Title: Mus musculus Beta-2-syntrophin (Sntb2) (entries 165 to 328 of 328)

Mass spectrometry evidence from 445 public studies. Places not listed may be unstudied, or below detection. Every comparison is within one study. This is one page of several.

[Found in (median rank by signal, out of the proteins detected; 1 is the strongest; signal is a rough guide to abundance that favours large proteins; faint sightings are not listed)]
* gastruloids	rank 3200 of 5000 (1 study)
* spinal cord stem cell cultures	rank 4000 of 7700 (1 study)
* femur	rank 3600 of 6200 (1 study)
* CGR8 cells	rank 3600 of 6000 (1 study)
* dentate gyrus	rank 3200 of 4700 (1 study)
* round spermatids	rank 3700 of 6100 (2 studies)
* Paneth cells (Mus musculus with Salmonella enterica)	rank 3200 of 4600 (1 study)
* cerebral cortex	rank 4000 of 6900 (4 studies, 3500 to 4400)
* forearm bone	rank 3800 of 6400 (1 study)
* small cell lung cancer cells	rank 3600 of 5700 (1 study)
* MIN6 cells	rank 4400 of 8300 (1 study)
* cytotoxic T cells	rank 3900 of 6600 (3 studies, 3700 to 4400)
* hippocampal neurons	rank 4200 of 7300 (2 studies, 4000 to 4400)
* preosteoclasts	rank 3700 of 5600 (1 study)
* IMG microglial cells	rank 4500 of 7700 (2 studies)
* prefrontal cortex	rank 4000 of 6200 (1 study)
* astrocytes	rank 4300 of 6800 (2 studies, 3400 to 5100)
* Th17 cells	rank 4100 of 6000 (1 study)
* pelvis	rank 4200 of 6100 (1 study)
* hypothalamus	rank 4400 of 6700 (4 studies, 3500 to 4700)
* Th2 cells	rank 4600 of 7100 (1 study)
* primary neurons	rank 5300 of 9200 (1 study)
* somites	rank 4900 of 7500 (1 study)
* embryo head	rank 4900 of 7400 (1 study)
* anterior presomitic mesoderm	rank 5000 of 7500 (1 study)
* T cells	rank 5000 of 7400 (1 study)
* posterior presomitic mesoderm	rank 5400 of 7800 (1 study)
* cortical neurons	rank 5900 of 8600 (1 study)

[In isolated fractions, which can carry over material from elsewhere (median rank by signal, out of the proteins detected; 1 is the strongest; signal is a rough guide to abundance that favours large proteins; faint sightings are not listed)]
* E0771 LM2 cells, plasma membrane	rank 120 of 3300 (1 study)
* urinary bladder, integral membranes	rank 290 of 1800 (1 study)
* brain endothelial cells, extracellular vesicles	rank 480 of 4900 (1 study)
* lung, integral membranes	rank 380 of 2200 (1 study)
* dermal microvascular endothelial cells, extracellular vesicles	rank 590 of 3300 (1 study)
* spleen, integral membranes	rank 510 of 2200 (1 study)
* MC3T3-E1 cells, matrix vesicles	rank 450 of 1600 (1 study)
* lung, extracellular vesicles	rank 580 of 2600 (1 study)
* lung, nuclear extract	rank 1100 of 7400 (1 study)
* T-cell blasts, T-cell immunological synaptosomes	rank 710 of 3300 (1 study)
* pluripotent stem cells, chromatin	rank 940 of 5600 (1 study)
* stem cells, chromatin	rank 870 of 4600 (1 study)
* tail tendon, soluble fraction	rank 660 of 2600 (1 study)
* mesothelial cells, membranes	rank 1000 of 6000 (1 study)
* T-cell blasts, exosomes	rank 760 of 3100 (1 study)
* brain microvessels, microvascular fragments	rank 1800 of 9100 (1 study)
* C2C12 cells, nucleus	rank 1700 of 5800 (1 study)
* small intestinal epithelial cells, membranes	rank 1800 of 6400 (1 study)
* bone marrow, membranes	rank 2400 of 8900 (1 study)

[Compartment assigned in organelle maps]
* plasma membrane	liver, E14TG2a cells

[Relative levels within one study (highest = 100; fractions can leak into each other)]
* right atrium 100, left atrium 96, right ventricle 48, left ventricle 39
* podocytes 100, mesangial cells 61, glomerular endothelial cells 21
* kidney 100, liver 31, brain 27
* cultured microglia 100, BV-2 cells 98, microglia 3
* kidney 100, liver 44, brain 38
* lung 100, stomach 64, spleen 48, gonadal adipose tissue 37, down to liver 10
* sciatic nerve 100, dorsal root ganglion 74, paw skin 57, dorsal spinal cord 17
* fractions of 4T1 cells: small extracellular vesicles 100, large extracellular vesicles 70, blebbisomes 49, 2800 g pellet 20, down to motile vesicles 17

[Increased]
* Compound 27 Elovl1 inhibitor (5 days) vs vehicle [cytoplasmic fraction of bone marrow cells from INR leukemic mice co-cultured with bone marrow endothelial cells]: 1.6× (n=3)
* Zbed6 knockout vs wild type [C2C12 mouse myoblast cells]: 1.6×
* sorafenib vs DMSO [C2C12 mouse myotubes]: 1.7× (n=3)
* CYLD-deficient vs wild-type, day 3 of reprogramming [mouse embryonic fibroblasts and early iPSC colonies during reprogramming with Yamanaka factors]: 2× (n=3)
* Bud23 knockout (Mck-Cre) vs Cre-negative littermate control [hearts of 26-day-old Bud23 fl/fl mice]: quantified only in Bud23 knockout (n=3)
* day 4 neutrophils vs day 0 progenitors, control cells [neutrophils differentiated from mouse Hoxb8 cells for 4 days vs mouse Hoxb8 cell-derived progenitors, before differentiation]: quantified only in d4 control (n=3)
* 4 weeks vs 1 week of age [kidney of C57BL/6J mice]: 1.9× (n=10)
* Slc6a6 (TauT) knockout vs wild type [Lin-negative leukemia stem cells sorted from spleens of leukemic mice]: 3.4× (n=5)
* DEN-induced tumor vs nontumor tissue of DEN-treated mice [mitochondria isolated from liver of adult C3H/HeJ mice]: 1.7× (n=9)
* advanced NASH (fibrotic) vs normal [liver of mice]: 1.6× (n=8)
* day 21 vs day 7 of osteogenic differentiation [matrix vesicles isolated from extracellular matrix of MC3T3-E1 mouse osteoblast cultures]: 1.5× (n=3)
* osmotic stress (sucrose 450 mosm/L, 24 h) vs control medium, both mock transfected [mouse embryonic fibroblast (MEF) cells]: 2.2× (n=5)
* osmotic stress (sucrose 450 mosm/L, 24 h) vs control medium, both Bpgm knockdown [mouse embryonic fibroblast (MEF) cells]: 1.7× (n=5)
* Ndufs4 knockout vs non-targeting control [allograft tumors of mouse melanoma cells grown in C57BL/6 mice]: 1.5× (n=4)
* postnatal day 15 vs day 10 [oocytes isolated from mouse ovaries]: 2.9× (n=6)
* 4 weeks vs 1 week of age [spleen of C57BL/6J mice]: 2.4× (n=10)

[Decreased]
* obese vs lean mice, ultracentrifugation-isolated AdEVs [adipocyte-derived extracellular vesicles from epididymal white adipose tissue of male C57BL/6J mice, isolated by ultracentrifugation]: 1.5× (n=4)
* obese vs lean mice, SEC-isolated AdEVs [adipocyte-derived extracellular vesicles from epididymal white adipose tissue of male C57BL/6J mice, isolated by size-exclusion chromatography]: 1.9× (n=4)
* anti-IgM + anti-CD40 (40 h) vs naive [B cells purified from lymph nodes of adult C57BL/6 mice]: 2.8× (n=3)
* anti-IgM + anti-CD40 + IL-4 (40 h) vs naive [B cells purified from lymph nodes of adult C57BL/6 mice]: 2× (n=3)
* FOXO inhibitor vs none, both under mTOR inhibitor for 2 days [single pre-implantation mouse embryos]: 1.9× (n=5)
* DSS colitis day 10 vs healthy [decellularized extracellular matrix of colon from mice]: 1.7× (n=5)
* day 3 vs day 0 of reprogramming, wild-type [mouse embryonic fibroblasts and early iPSC colonies during reprogramming with Yamanaka factors]: 3× (n=3)
* 48 h of epiblast-like cell induction vs untreated [mouse embryonic stem cells (E14TG2a) differentiated towards epiblast-like cells]: 2.2× (n=4)
* 72 h of epiblast-like cell induction vs untreated [mouse embryonic stem cells (E14TG2a) differentiated towards epiblast-like cells]: 2.4× (n=4)
* serum/LIF steady state vs 2iL ground state [mouse E14Tg2a embryonic stem cells]: 1.9× (n=3)
* 8 weeks high-fat diet vs 8 weeks regular chow [epididymal visceral white adipose tissue of mice]: 4× (n=5)
* 4 weeks high-fat diet then 4 weeks chow vs 8 weeks regular chow [epididymal visceral white adipose tissue of mice]: 2.9× (n=5)
* 48 h vs 0 h [mouse embryonic stem cell-derived gastruloids]: 1.5× (n=3)
* 72 h vs 0 h [mouse embryonic stem cell-derived gastruloids]: 1.7× (n=3)
* 96 h vs 0 h [mouse embryonic stem cell-derived gastruloids]: 1.5× (n=3)
* 120 h vs 0 h [mouse embryonic stem cell-derived gastruloids]: 1.7× (n=3)
* podocyte-specific Thsd7a knockout vs wild type [isolated glomeruli of mice]: 3.2× (n=6)
* high-fat diet-induced obesity vs chow-fed control [inguinal white adipose tissue of adult male C57BL/6J mice]: 2.4× (n=5)
* wild-type Citrobacter rodentium infection vs uninfected [intestinal epithelial cells isolated from the colon of mice]: 1.3× (n=2)
* anti-THSD7A IgG vs control IgG, in wild-type mice [isolated glomeruli of mice]: 1.6× (n=7)
* podocyte-specific Thsd7a knockout vs wild type, both injected with control IgG [isolated glomeruli of mice]: 2.3× (n=8)
* bleomycin vs saline, in Vcan heterozygous mice [lung tissue of mice]: 1.8× (n=3)
* IL-4 vs untreated [cultured primary mouse mast cells]: 1.9× (n=4)
* IgE and IL-4 vs untreated [cultured primary mouse mast cells]: 1.8× (n=4)
* IL-4 and IL-33 vs untreated [cultured primary mouse mast cells]: 1.5× (n=4)
* IgE, IL-4 and IL-33 vs untreated [cultured primary mouse mast cells]: 1.8× (n=4)
* 4F mini-oocytes (day 21) vs in vivo fully grown oocytes [oocyte-like cells (mini-oocytes) induced in culture from mouse embryonic stem cells vs fully grown oocytes collected from ovaries of mice]: 3× (n=3)
* 8F mini-oocytes (day 21) vs in vivo fully grown oocytes [oocyte-like cells (mini-oocytes) induced in culture from mouse embryonic stem cells vs fully grown oocytes collected from ovaries of mice]: 2.9× (n=3)
* valinomycin vs vehicle [mouse NIH-3T3 fibroblasts]: 4.5× (n=3)
* postnatal day 5 vs day 2 [oocytes isolated from mouse ovaries]: 2.2× (n=6)
* ERK inhibitor (24 h) vs DMSO [primary myoblasts isolated from mouse gastrocnemius muscle and expanded in culture]: quantified only in DMSO control (n=3)
* exercise training vs sedentary [triceps muscle of mice]: 1.7× (n=5)
* high-fat diet vs control diet [visceral white adipose tissue of adult male C57BL/6 mice]: 1.6× (n=6)

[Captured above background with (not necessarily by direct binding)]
* anti-gephyrin antibody 3B11 pull-down vs control IgG pull-down [pull-downs with anti-gephyrin or control binders from cortex and hippocampus lysates of adult C57BL/6J mice vs pull-downs with control IgG from cortex and hippocampus lysates of adult C57BL/6J mice]: quantified only in 3B11 antibody (n=3, technical repeats)
* GFP-liprin-α1 pull-down vs GFP alone, basal glucose [anti-GFP pull-downs from mouse MIN6 cells expressing GFP-liprin-α1 vs anti-GFP pull-downs from mouse MIN6 cells expressing GFP]: quantified only in Liprin basal (n=3)
* Hic-5-BirA* pull-down vs BirA* empty vector pull-down [streptavidin pull-downs of nuclear fractions from mouse squamous cell carcinoma cells expressing FAK]: 9.4× (n=3)

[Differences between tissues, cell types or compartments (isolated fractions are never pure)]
* MoVes vs small EVs [extracellular vesicles from mouse 4T1 breast cancer cells]: 5.3× lower (n=3)
* MoVes vs large EVs [extracellular vesicles from mouse 4T1 breast cancer cells]: 4.9× lower (n=3)
* brain capillary fraction vs whole brain lysate [Mus musculus]: 5.7× higher (n=4)
* isolated brain endothelial cells vs full brain tissue [Mus musculus]: 7.2× higher (n=4)
* cTECs vs mTECs [Mus musculus]: 1.4× higher (n=3)
* distal vs proximal colon epithelium [Mus musculus]: 1.6× higher (n=4)
* dorsal spinal cord vs dorsal root ganglia [Mus musculus]: 4.3× lower (n=6)
* crypt region (Paneth cell-enriched) vs smooth muscle [laser-capture microdissected regions of mouse small intestine]: 4.7× lower (n=3)
* kidney vs brain [Mus musculus]: 3.7× higher (n=2)
* kidney vs brain [Mus musculus]: 2.6× higher (n=2)
* kidney vs liver, ZT7 [Mus musculus nuclear extract]: 3.8× higher (n=3)
* kidney vs liver, ZT10 [Mus musculus nuclear extract]: 3.5× higher (n=3)
* left atrium vs left ventricle [heart tissue of mice]: 2.5× higher (n=3)
* lung vs liver, ZT7 [Mus musculus nuclear extract]: 6.8× higher (n=3)
* lung vs liver, ZT10 [Mus musculus nuclear extract]: 8.5× higher (n=3)
* mesangial cells vs endothelial cells [Mus musculus]: 3× higher (n=5)
* sorted mast cells vs total peritoneal exudate cells [Mus musculus]: 2.3× higher (n=6)
* podocytes vs endothelial cells [Mus musculus]: 4.8× higher (n=5)
* right atrium vs right ventricle [heart tissue of mice]: 2.1× higher (n=3)
* epithelial cell-enriched fraction vs whole jejunum tissue [Mus musculus]: 2.8× lower (n=9)
* TIS vs parental cell lysate [Mus musculus T-cell blasts]: 11× higher (n=3)
* exosomes vs parental cell lysate [Mus musculus T-cell blasts]: 15× higher (n=3)
* TIS vs parental cell lysate [Mus musculus T-cell blasts]: 42× higher (n=3)
* exosomes vs parental cell lysate [Mus musculus T-cell blasts]: 23× higher (n=3)
* CD8+ vs CD4+ T-cell blast lysate [Mus musculus T-cell blasts]: 1.9× lower (n=3)
* tendon vs central muscle [soleus muscle of mice, dissected into parts]: 3.6× higher (n=4)

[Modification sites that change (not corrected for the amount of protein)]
* S188 phosphorylation (Q61235): human ULK1 re-expression vs vector control, both starved in HBSS [ULK1/ULK2 double knockout mouse embryonic fibroblasts]: 1.7× lower (n=5)
* S202 phosphorylation (Q61235): insulin stimulation vs no insulin, both untreated [3T3-L1 adipocytes differentiated in culture from fibroblasts]: quantified only in control insulin (n=4)
* S202 phosphorylation (Q61235): etoposide (0.5 µM, 4 h) vs untreated [mouse embryonic stem cells grown in SILAC medium]: 1.5× higher (n=2)
* S202 phosphorylation (Q61235): 450 mOsm/l medium vs 350 mOsm/l control, both at 37 °C [quiescent primary lung fibroblasts from mice, grown to confluence in culture]: 1.5× higher (n=2)
* S202 phosphorylation (Q61235): 32 °C vs 37 °C, both in 350 mOsm/l medium [quiescent primary lung fibroblasts from mice, grown to confluence in culture]: 1.5× lower (n=2)
* S202 phosphorylation (Q61235): p38a deletion (4-hydroxytamoxifen) vs ethanol vehicle [mouse mammary tumour cells with a conditional p38a (Mapk14) allele, SILAC-labelled cultures, phosphopeptide-enriched]: 2.4× higher (n=7)
* S213 phosphorylation (Q61235): 72 h of epiblast-like cell induction vs untreated [mouse embryonic stem cells (E14TG2a) differentiated towards epiblast-like cells]: quantified only in 0 min (n=4)
* S373 phosphorylation (Q61235): BCNU and auranofin (2 h) vs untreated, both stimulated with insulin [3T3-L1 adipocytes differentiated in culture from fibroblasts]: 1.9× higher (n=4)
* S373 phosphorylation (Q61235): insulin (100 nM, 10 min) vs no insulin, in control cells [mouse 3T3-L1 adipocytes differentiated in culture]: 1.9× higher (n=6)
* S373 phosphorylation (Q61235): insulin (100 nM, 10 min) vs no insulin, in antimycin A-treated cells [mouse 3T3-L1 adipocytes differentiated in culture]: 1.8× higher (n=4)
* S373 phosphorylation (Q61235): chronic insulin vs untreated, both insulin-stimulated [mouse 3T3-L1 adipocytes differentiated in culture]: 2× lower (n=4)
* S373 phosphorylation (Q61235): dexamethasone vs untreated, both unstimulated [mouse 3T3-L1 adipocytes differentiated in culture]: 2.3× lower (n=4)
* S373 phosphorylation (Q61235): 4OHT induction of cRAF-ErT2 (2 h) vs non-induced, both with DMSO [Erk1-knockout, Erk2-null mouse embryonic stem cells expressing analogue-sensitive Erk2 Q103A and inducible cRAF-ErT2]: 1.4× higher (n=3)
* S373 phosphorylation (Q61235): 1-NM-PP1 vs DMSO pretreatment, both with 4OHT induction [Erk1-knockout, Erk2-null mouse embryonic stem cells expressing analogue-sensitive Erk2 Q103A and inducible cRAF-ErT2]: 1.4× lower (n=3)
* S373 phosphorylation (UID48554): 1 Gy X-rays vs unirradiated, 5 min after irradiation [mouse IB10 embryonic stem cells]: 1.6× higher (n=6)
* S373 phosphorylation (UID48554): 1 Gy X-rays vs unirradiated, 4 h after irradiation [mouse IB10 embryonic stem cells]: 1.6× higher (n=6)
* S373 phosphorylation (Q61235): day 3 vs day 1 after plating, wild-type Erk1 [mouse NIH3T3 cell clones stably expressing human Erk1]: 3× lower (n=3)
* S373 phosphorylation (Q61235): day 3 vs day 1 after plating, Erk1 R84H [mouse NIH3T3 cell clones stably expressing human Erk1]: 2.5× lower (n=3)
* S373 phosphorylation (Q61235): day 3 vs day 1 after plating, Erk1 R84S [mouse NIH3T3 cell clones stably expressing human Erk1]: 2.6× lower (n=3)
* S373 phosphorylation (Q61235): Fgfr2 lacking exon 18 vs full-length Fgfr2 [mouse NMuMG mammary epithelial cells stably expressing the indicated construct]: 1.8× higher (n=4)
* S373 phosphorylation (Q61235): Fgfr2 lacking exon 18 fused to Bicc1 vs full-length Fgfr2 fused to Bicc1 [mouse NMuMG mammary epithelial cells stably expressing the indicated construct]: 1.7× higher (n=3)
* S375 phosphorylation (Q61235): insulin (100 nM, 10 min) vs no insulin, in antimycin A-treated cells [mouse 3T3-L1 adipocytes differentiated in culture]: 1.5× higher (n=4)
* S75 phosphorylation (Q61235): dexamethasone vs untreated, both insulin-stimulated [mouse 3T3-L1 adipocytes differentiated in culture]: 2.4× lower (n=4)
* S75 phosphorylation (Q61235): dexamethasone vs untreated, both unstimulated [mouse 3T3-L1 adipocytes differentiated in culture]: 3.3× lower (n=4)
* S75 phosphorylation (Q61235): JAK2 V617F vs wild-type JAK2, both untreated [mouse Ba/F3 pro-B cells expressing JAK2]: 3.2× lower (n=4)
* S75 phosphorylation (Q61235): 72 h of epiblast-like cell induction vs untreated [mouse embryonic stem cells (E14TG2a) differentiated towards epiblast-like cells]: 2.7× lower (n=4)
* S90 phosphorylation (Q61235): dexamethasone vs untreated, both insulin-stimulated [mouse 3T3-L1 adipocytes differentiated in culture]: 1.9× lower (n=4)
* S90 phosphorylation (Q61235): dexamethasone vs untreated, both unstimulated [mouse 3T3-L1 adipocytes differentiated in culture]: 2.1× lower (n=4)
* S90 phosphorylation (Q61235): JAK2 V617F vs wild-type JAK2, both untreated [mouse Ba/F3 pro-B cells expressing JAK2]: 1.7× lower (n=4)
* S90 phosphorylation (Q61235): 72 h of epiblast-like cell induction vs untreated [mouse embryonic stem cells (E14TG2a) differentiated towards epiblast-like cells]: 2.1× lower (n=4)